== Mus musculus C1galt1c1 – C1GALT1-specific chaperone 1 ==

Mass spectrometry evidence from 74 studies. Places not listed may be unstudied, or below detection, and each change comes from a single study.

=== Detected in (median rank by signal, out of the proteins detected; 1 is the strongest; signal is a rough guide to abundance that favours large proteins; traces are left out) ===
• colon epithelium (Mus musculus with Citrobacter rodentium) — #600 of 6300 (1 study)
• proximal colon — #1000 of 5900 (1 study)
• colon epithelial cells — #1000 of 5800 (4 studies, 640 to 1600)
• gastric epithelial cells — #930 of 4400 (1 study)
• large intestine — #1500 of 7300 (1 study)
• intestinal epithelial cells — #1600 of 7300 (1 study)
• Paneth cells (Mus musculus with Salmonella enterica) — #1400 of 4600 (1 study)
• small intestine epithelium — #1500 of 4900 (1 study)
• distal colon — #1700 of 6000 (1 study)
• Paneth cells — #1500 of 4600 (1 study)
• colon — #1600 of 3400 (9 studies, middle half 1300 to 1900)
• submandibular gland — #1700 of 3900 (1 study)
• pancreas — #2400 of 7400 (2 studies, 1600 to 3300)
• sublingual gland — #1800 of 3900 (1 study)
• ileum — #2400 of 6100 (1 study)
• pancreatic islets — #2600 of 7200 (4 studies, 1700 to 3200)
• small intestine — #2500 of 6900 (1 study)
• bone marrow inflammatory monocytes — #3300 of 6700 (1 study)
• MIN6 cells — #3700 of 8300 (1 study)
• hepatocytes — #3500 of 7100 (2 studies, 2700 to 4400)
• intestine — #3800 of 8000 (1 study)
• stomach — #3800 of 7700 (3 studies, 3500 to 5800)
• colon (Mus musculus with Citrobacter rodentium) — #3000 of 4700 (1 study)
• CD8+ T cells — #3800 of 7700 (1 study)
• kidney tubules — #3600 of 6100 (2 studies, 3400 to 3800)
• hepatoma cells — #4400 of 8600 (1 study)
• lung tumor — #3700 of 5500 (1 study)
• liver — #4200 of 7300 (12 studies, middle half 3500 to 4600)
• B16-F10 cells — #4400 of 7400 (1 study)
• lung — #5100 of 9700 (1 study)
• kidney — #4300 of 6800 (7 studies, 3500 to 6000)
• jejunum — #4700 of 7600 (2 studies, 3400 to 5900)
• CD4+ T cells — #4600 of 7400 (2 studies, 4600 to 4700)
• embryonic fibroblasts — #5100 of 8500 (2 studies, 4700 to 5600)
• Hepa 1-6 cells — #4900 of 7800 (1 study)
• ovary — #5300 of 7900 (1 study)

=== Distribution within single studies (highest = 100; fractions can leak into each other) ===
• large intestine 100, stomach 32, small intestine 25, kidney 11, down to liver 7
• fractions of 4T1 cells: motile vesicles 100, 2800 g pellet 56, blebbisomes 24, small extracellular vesicles 24, down to large extracellular vesicles 17

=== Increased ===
• C. rodentium-attached vs non-attached cells, CRM12 infection at 6 dpi, in EpCAM+ colonic epithelial cells sorted from distal colon of C57BL/6 mice: 1.3x (n=3)
• CYLD-deficient vs wild-type, day 4 of reprogramming, in mouse embryonic fibroblasts and early iPSC colonies during reprogramming with Yamanaka factors: 1.5x (n=3)
• epiblast-like cells (48 h differentiation) vs naive embryonic stem cells, both wild type, in epiblast-like cells differentiated for 48 h from mouse J1 embryonic stem cells vs naive mouse J1 embryonic stem cells cultured in 2i/LIF: 1.5x (n=3)
• Elp3 knockout vs control, both with 50 nM rapamycin, in mouse EPP2 pancreatic cancer cells with doxycycline-induced Cas9: 1.5x (n=5)
• hepatocyte Tsc1 knockout with RagA GTP vs wild type, in livers of adult female mice after 24 h fasting: 1.7x (n=4)
• hepatocyte-specific Atg7 knockout vs control, in cytoplasmic fraction of livers from 3-month-old C57BL/6 mice: 2.3x
• hepatocyte Atg7 knockout with p62 S351A vs control, in cytoplasmic fraction of livers from 3-month-old C57BL/6 mice: 2.3x

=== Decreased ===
• Zbed6 knockout vs wild type, in C2C12 mouse myoblast cells: 1.5x
• epithelial Dhps deletion vs floxed control, both infected with Citrobacter rodentium, in isolated colonic epithelial cells of mice: 1.6x (n=3)
• 6-AN/Cys@ZIF-8 (24 h) vs untreated, in mouse Hepa1-6 hepatoma cells: 1.6x (n=4)
• liver-specific Lonp1 knockout vs wild type, in liver of mice: 2.2x (n=3)
• Ndufs4 knockout vs non-targeting control, in allograft tumors of mouse melanoma cells grown in C57BL/6 mice: 1.6x (n=4)

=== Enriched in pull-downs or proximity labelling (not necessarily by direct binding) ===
• LysoTag (L+) lysosome IP vs control (L-) IP, in lysosome immunoprecipitates from liver of adult mice: 63x (n=3)

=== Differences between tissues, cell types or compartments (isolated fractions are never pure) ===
• MoVes vs small EVs, in extracellular vesicles from mouse 4T1 breast cancer cells: 4.5x higher (n=3)
• MoVes vs large EVs, in extracellular vesicles from mouse 4T1 breast cancer cells: 5.3x higher (n=3)
• distal vs proximal colon epithelium, in Mus musculus: quantified only in proximal colon (n=4)